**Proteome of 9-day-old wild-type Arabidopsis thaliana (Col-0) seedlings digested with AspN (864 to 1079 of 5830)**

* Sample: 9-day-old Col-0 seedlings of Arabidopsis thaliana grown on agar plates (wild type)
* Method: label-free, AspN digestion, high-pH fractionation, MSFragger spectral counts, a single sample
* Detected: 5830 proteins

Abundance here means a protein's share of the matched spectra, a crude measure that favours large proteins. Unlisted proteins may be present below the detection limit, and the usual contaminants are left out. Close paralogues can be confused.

gene,accession,protein,abundance (ppm)
EBP1,Q96327,ERBB-3 BINDING PROTEIN 1,270
ENODL2,Q9T076,Early nodulin-like protein 2,270
EPSPS,AT1G48860.1,5-enolpyruvylshikimate-3-phosphate synthase,270
CSD3,Q9FK60,Superoxide dismutase [Cu-Zn] 3,270
STR4,Q9M158,"Rhodanese-like domain-containing protein 4, chloroplastic",270
CATHB3,Q94K85,Cathepsin B-like protease 3,270
At1g32460,AT1G32460,F5D14.24 protein,270
PYK,AT3G06610,,270
RABG3F,Q9LS94,Ras-related protein RABG3f,270
ACBP6,P57752,Acyl-CoA-binding domain-containing protein 6,270
Atalba2,AT1G20220.1,,270
psaC,P62090,Photosystem I iron-sulfur center,270
RLK902,Q9LVI6,Probable inactive receptor kinase RLK902,270
CYP20-1,Q9SP02,Peptidyl-prolyl cis-trans isomerase CYP20-1,270
HAT,Q9M2N5,Zinc finger BED domain-containing protein DAYSLEEPER,270
GDI2,O24653,Guanosine nucleotide diphosphate dissociation inhibitor 2,270
At3g26460,AT3G26460,Major latex protein-like,270
ISPH,Q94B35,"4-hydroxy-3-methylbut-2-enyl diphosphate reductase, chloroplastic",270
P23-1,Q8L7U4,Co-chaperone protein p23-1,270
ELF9,AT5G16260.1,EARLY FLOWERING 9,270
GGT3,Q9M0G0,Glutathione hydrolase 3,270
At5g11900,AT5G11900,Translation machinery-associated protein 22,270
PER33,P24101,Peroxidase 33,270
PRP39-1,Q93ZR3,Pre-mRNA-processing factor 39-1,270
EBM,Q75W54,Mannosylglycoprotein endo-beta-mannosidase,270
At2g03140,AT2G03140,Alpha/beta-Hydrolases superfamily protein,270
At5g59540,Q9LTH7,1-aminocyclopropane-1-carboxylate oxidase homolog 12,270
DEGP2,O82261,"Protease Do-like 2, chloroplastic",270
PPC3,Q84VW9,Phosphoenolpyruvate carboxylase 3,270
RZ1C,Q8RWN5,Glycine-rich RNA-binding protein RZ1C,270
DAAT,Q8L493,"D-amino-acid transaminase, chloroplastic",270
RIN1,Q9FMR9,RuvB-like protein 1,270
IF3-4,Q94B52,"Translation initiation factor IF3-4, chloroplastic",260
At5g44720,AT5G44720,(thale cress) hypothetical protein,260
VPS60-2,Q9FMC5,Vacuolar protein sorting-associated protein 60.2,260
At1g53645,AT1G53645,Uncharacterized protein At1g53645,260
PAC,Q39089,"Protein PALE CRESS, chloroplastic",260
PATL5,Q9M0R2,Patellin-5,260
CAO,O22265,"Signal recognition particle 43 kDa protein, chloroplastic",260
UGP1,P57751,UTP--glucose-1-phosphate uridylyltransferase 1,260
At4g08350,Q9STN3,Putative transcription elongation factor SPT5 homolog 1,260
At4g11790,AT4G11790,Uncharacterized protein AT4g11790,260
At5g47840,Q9FIJ7,"Adenylate kinase 2, chloroplastic",260
At1g27430,AT1G27430,GYF domain-containing protein,260
SS2,Q9MAC8,"Starch synthase 2, chloroplastic/amyloplastic",260
At1g33040,Q8LGC6,Nascent polypeptide-associated complex subunit alpha-like protein 5,260
TWN2,P93736,"Valine--tRNA ligase, mitochondrial 1",260
CSP41B,Q9SA52,"Chloroplast stem-loop binding protein of 41 kDa b, chloroplastic",260
HLB1,Q9FHY8,Protein HLB1,260
At5g64270,AT5G64270,Nuclear protein-like,260
CAB3,AT1G29910.1,"LIGHT HARVESTING CHLOROPHYLL A/B BINDING PROTEIN 1.2, chlorophyll A/B binding protein 3",260
At2g19940,Q93Z70,"Probable N-acetyl-gamma-glutamyl-phosphate reductase, chloroplastic",260
At4g12770,Q0WQ57,Auxilin-related protein 2,260
F3H,Q9S818,"Naringenin,2-oxoglutarate 3-dioxygenase",260
HISN1A,Q9S762,"ATP phosphoribosyltransferase 1, chloroplastic",260
FTSH5,Q9FH02,"ATP-dependent zinc metalloprotease FTSH 5, chloroplastic",260
UCR1-1,Q94JS0,"Cytochrome b-c1 complex subunit Rieske-1, mitochondrial",260
At1g30230,P48006,Elongation factor 1-delta 1,260
At2g24580,Q9SJA7,Probable sarcosine oxidase,260
accD,P56765,"Acetyl-coenzyme A carboxylase carboxyl transferase subunit beta, chloroplastic",260
RGGC,Q9LVT8,RGG repeats nuclear RNA binding protein C,260
MS2,Q9SRV5,5-methyltetrahydropteroyltriglutamate--homocysteine methyltransferase 2,260
At1g42440,AT1G42440,At1g42440/F7F22_7,250
IRP1,AT3G07170,INVOLVED IN rRNA PROCESSING 1,250
GATB,Q9FV81,"Glutamyl-tRNA(Gln) amidotransferase subunit B, chloroplastic/mitochondrial",250
XYLA,Q9FKK7,Xylose isomerase,250
AIP1-2,Q9LV35,Actin-interacting protein 1-2,250
PBP2,O04313,PYK10-binding protein 2,250
WPP2,Q9C500,WPP domain-containing protein 2,250
OMT1,Q9FK25,Flavone 3'-O-methyltransferase 1,250
At3g46630,AT3G46630,Uncharacterized protein,250
ZDS1,Q38893,"Zeta-carotene desaturase, chloroplastic/chromoplastic",250
ASN2,Q9LV77,Asparagine synthetase [glutamine-hydrolyzing] 2,250
RFNR1,Q9M0V6,"Ferredoxin--NADP reductase, root isozyme 1, chloroplastic",250
FTSZ2-2,Q9LXJ0,"Cell division protein FtsZ homolog 2-2, chloroplastic",250
ARID3,Q940Y3,AT-rich interactive domain-containing protein 3,250
STY46,F4JTP5,Serine/threonine-protein kinase STY46,250
CAD7,Q02971,Cinnamyl alcohol dehydrogenase 7,250
PUX4,Q8RWU7,Plant UBX domain-containing protein 4,250
RFS6,Q8RX87,Probable galactinol--sucrose galactosyltransferase 6,250
SDF2,Q93ZE8,Stromal cell-derived factor 2-like protein,250
RBG5,Q9C909,"Glycine-rich RNA-binding protein 5, mitochondrial",250
FRO1,Q9FJW4,"NADH dehydrogenase [ubiquinone] iron-sulfur protein 4, mitochondrial",250
SKIP,O80653,SNW/SKI-interacting protein,250
EDA7,AT3G56990.1,embryo sac development arrest 7,250
MTV1,Q9C5H4,Protein MODIFIED TRANSPORT TO THE VACUOLE 1,250
At1g22060,AT1G22060,Sporulation-specific protein,250
GSH2,P46416,"Glutathione synthetase, chloroplastic",250
At3g55020,AT3G55020,Ypt/Rab-GAP domain of gyp1p superfamily protein,250
SYP71,Q9SF29,Syntaxin-71,250
PSAN,P49107,"Photosystem I reaction center subunit N, chloroplastic",250
RPN6,Q9LP45,26S proteasome non-ATPase regulatory subunit 11 homolog,250
At1g33680,AT1G33680,KH domain-containing protein,250
TUBB7,P29515,Tubulin beta-7 chain,250
G6PD1,Q43727,"Glucose-6-phosphate 1-dehydrogenase 1, chloroplastic",250
At3g52120,Q94C11,SURP and G-patch domain-containing protein 1-like protein,250
At1g77060,O49290,"Carboxyvinyl-carboxyphosphonate phosphorylmutase, chloroplastic",250
At4g18810,AT4G18810,NAD(P)-binding Rossmann-fold superfamily protein,250
UGD2,Q9LIA8,UDP-glucose 6-dehydrogenase 2,250
DOX1,Q9SGH6,Alpha-dioxygenase 1,250
PABN2,Q9FJN9,Polyadenylate-binding protein 2,250
PNG1,Q9FGY9,Peptide-N(4)-(N-acetyl-beta-glucosaminyl)asparagine amidase,240
At2g39960,P58684,Signal peptidase complex subunit 2,240
RP1,O49562,"Pyruvate, phosphate dikinase regulatory protein 1, chloroplastic",240
KAB1,O23016,Probable voltage-gated potassium channel subunit beta,240
GLY3,Q9C8L4,"Persulfide dioxygenase ETHE1 homolog, mitochondrial",240
At1g24300,AT1G24300,GYF domain-containing protein,240
At1g50450,AT1G50450,Saccharopine dehydrogenase NADP binding domain-containing protein,240
MPPalpha2,O04308,"Probable mitochondrial-processing peptidase subunit alpha-2, chloroplastic/mitochondrial",240
FOLD2,Q9LHH7,Bifunctional protein FolD 2,240
PTAC12,F4IHY7,"Protein PLASTID TRANSCRIPTIONALLY ACTIVE 12, chloroplastic",240
RPSaA,Q08682,Small ribosomal subunit protein uS2z,240
PUX3,Q9SUG6,Plant UBX domain-containing protein 3,240
At1g75280,P52577,Isoflavone reductase homolog P3,240
GLU2,Q9T0P4,"Ferredoxin-dependent glutamate synthase 2, chloroplastic",240
AIR3,Q9ZSP5,Subtilisin-like protease SBT5.3,240
PDE338,Q9M9H4,"Protein PIGMENT DEFECTIVE 338, chloroplastic",240
At2g43630,AT2G43630,Nucleusenvelope protein,240
At4g26650,AT4G26650,HnRNP-like protein,240
PER22,P24102,Peroxidase 22,240
UPF1,Q9FJR0,Regulator of nonsense transcripts 1 homolog,240
SBT1.3,Q9FLI4,Subtilisin-like protease SBT1.3,240
NIFU1,Q93W77,"NifU-like protein 1, chloroplastic",240
At1g16870,AT1G16870,Small ribosomal subunit protein mS29,240
LUC7RL,AT5G51410.1,LETHAL UNLESS CBC 7 RL,240
FKBP15-2,Q38936,Peptidyl-prolyl cis-trans isomerase FKBP15-2,240
DVR,Q1H537,"Divinyl chlorophyllide a 8-vinyl-reductase, chloroplastic",240
At4g02480,AT4G02480,Uncharacterized protein At4g02480,240
At2g44640,AT2G44640,Expressed protein,240
At4g24100,AT4G24100,Protein kinase domain-containing protein,240
PHOX3,F4K487,Protein PHOX3,240
At1g66430,Q9C524,"Probable fructokinase-6, chloroplastic",240
FTSZ1,Q42545,"Cell division protein FtsZ homolog 1, chloroplastic",240
At1g62020,Q94A40,Coatomer subunit alpha-1,240
DXR,Q9XFS9,"1-deoxy-D-xylulose 5-phosphate reductoisomerase, chloroplastic",240
At3g20820,AT3G20820,Leucine-rich repeat-containing N-terminal plant-type domain-containing protein,240
NUG2,Q9C923,Nuclear/nucleolar GTPase 2,240
RH53,Q9LUW5,"DEAD-box ATP-dependent RNA helicase 53, mitochondrial",240
CYP40,Q9C566,Peptidyl-prolyl cis-trans isomerase CYP40,240
EngB-2,AT5G11480.1,,240
RPN10,P55034,26S proteasome non-ATPase regulatory subunit 4 homolog,240
RBCS-1B,P10796,"Ribulose bisphosphate carboxylase small subunit 1B, chloroplastic",240
At1g27090,AT1G27090,(thale cress) hypothetical protein,230
FLU,Q940U6,"Protein FLUORESCENT IN BLUE LIGHT, chloroplastic",230
FER,Q9SCZ4,Receptor-like protein kinase FERONIA,230
AIG2LC,A2RVS4,AIG2-like protein C,230
At1g01800,AT1G01800,NAD(P)-binding Rossmann-fold superfamily protein,230
At4g20720,AT4G20720,GD3B,230
ISTL1,AT1G34220.1,,230
AtLETM2,AT1G65540.1,leucine zipper-EF-hand-containing transmembrane protein 2,230
TNO1,F4I9A2,Trans-Golgi network-localized SYP41-interacting protein 1,230
At1g09620,F4I116,"Leucine--tRNA ligase, cytoplasmic",230
ATPGLP1,AT5G36700.1,2-phosphoglycolate phosphatase 1,230
UBA2C,Q9LKA4,UBP1-associated protein 2C,230
VTI11,Q9SEL6,Vesicle transport v-SNARE 11,230
CYP71,Q8W4D0,Peptidyl-prolyl cis-trans isomerase CYP71,230
At3g58470,AT3G58470,Protein-lysine N-methyltransferase At3g58470,230
GGP1,Q9M0A7,Gamma-glutamyl peptidase 1,230
PATL1,Q56WK6,Patellin-1,230
FIP1,Q9SE96,GEM-like protein 1,230
ISA3,Q9M0S5,"Isoamylase 3, chloroplastic",230
CIPK26,Q84VQ3,CBL-interacting serine/threonine-protein kinase 26,230
SSRP1,Q05153,FACT complex subunit SSRP1,230
CIB22,Q945M1,NADH dehydrogenase [ubiquinone] 1 beta subcomplex subunit 9,230
PER27,Q43735,Peroxidase 27,230
At2g04520,AT2G04520,Eukaryotic translation initiation factor 4C,230
RZ1A,Q9LIN3,Glycine-rich RNA-binding protein RZ1A,230
ORP3C,Q93Y40,Oxysterol-binding protein-related protein 3C,230
TGG2,Q9C5C2,Myrosinase 2,230
At3g51140,AT3G51140,DnaJ (DUF3353),230
At4g24330,AT4G24330,At4g24330,230
PBD1,O23714,Proteasome subunit beta type-2-A,230
At5g38840,AT5G38840,FHA domain-containing protein,230
CXE2,Q9SX78,Probable carboxylesterase 2,230
AIG2LD,A8MRP2,AIG2-like protein D,230
SDH1-1,O82663,"Succinate dehydrogenase [ubiquinone] flavoprotein subunit 1, mitochondrial",230
ISE2,B9DFG3,DExH-box ATP-dependent RNA helicase DExH15 chloroplastic,230
FTSH11,Q9FGM0,"ATP-dependent zinc metalloprotease FTSH 11, chloroplastic/mitochondrial",230
PAO,Q9FYC2,"Pheophorbide a oxygenase, chloroplastic",230
ALEU,Q8H166,Thiol protease aleurain,230
At5g42220,AT5G42220,AT5g42220/K5J14_2,230
At1g16810,AT1G16810,(thale cress) hypothetical protein,230
SYNC3,Q9SSK1,"Asparagine--tRNA ligase, cytoplasmic 3",230
CYP97A3,Q93VK5,"Protein LUTEIN DEFICIENT 5, chloroplastic",230
HPCA1,Q8GZ99,Leucine-rich repeat receptor protein kinase HPCA1,230
MAG5,Q9FGK9,Protein transport protein SEC16A homolog,230
SKP1B,Q9FHW7,SKP1-like protein 1B,230
PANK2,Q8L5Y9,Pantothenate kinase 2,230
NIA2,P11035,Nitrate reductase [NADH] 2,230
PMM,O80840,Phosphomannomutase,230
PAP3,O82291,"Probable plastid-lipid-associated protein 3, chloroplastic",230
At2g20360,Q9SK66,"NADH dehydrogenase [ubiquinone] 1 alpha subcomplex subunit 9, mitochondrial",230
At5g52580,AT5G52580,TBC1 domain family member 15,230
VCR,Q9LTT9,Varicose-related protein,230
PAH1,Q9SF47,Phosphatidate phosphatase PAH1,230
At1g10580,AT1G10580,Pre-mRNA-processing factor 17,230
At5g17530,AT5G17530,"phosphoglucomutase (alpha-D-glucose-1,6-bisphosphate-dependent)",230
RPS13,P42732,Small ribosomal subunit protein uS13c,230
EPSIN1,Q8VY07,Clathrin interactor EPSIN 1,230
At1g50380,AT1G50380,Prolyl endopeptidase,220
SNAP33,Q9S7P9,SNAP25 homologous protein SNAP33,220
FKBP16-3,O22870,"Peptidyl-prolyl cis-trans isomerase FKBP16-3, chloroplastic",220
UGD4,Q9FM01,UDP-glucose 6-dehydrogenase 4,220
HCF101,Q6STH5,"Fe-S cluster assembly factor HCF101, chloroplastic",220
At4g11860,AT4G11860,Uncharacterized protein AT4g11860,220
SKD1,Q9ZNT0,Protein SUPPRESSOR OF K(+) TRANSPORT GROWTH DEFECT 1,220
IF3-2,O82234,"Translation initiation factor IF3-2, chloroplastic",220
UXS1,Q8VZC0,UDP-glucuronic acid decarboxylase 1,220
At5g03660,AT5G03660,Uncharacterized protein,220
At2g47970,O82264,NPL4-like protein 2,220
RKL1,Q9LP77,Probable inactive receptor kinase At1g48480,220
PP4R2L,AT5G17070.1,,220
PMI1,Q9C8E6,Protein PLASTID MOVEMENT IMPAIRED 1,220
OVA2,Q8RXK8,"Isoleucine--tRNA ligase, chloroplastic/mitochondrial",220
At3g61260,Q9M2D8,Uncharacterized protein At3g61260,220
EngA-1,AT3G12080,embryo defective 2738,220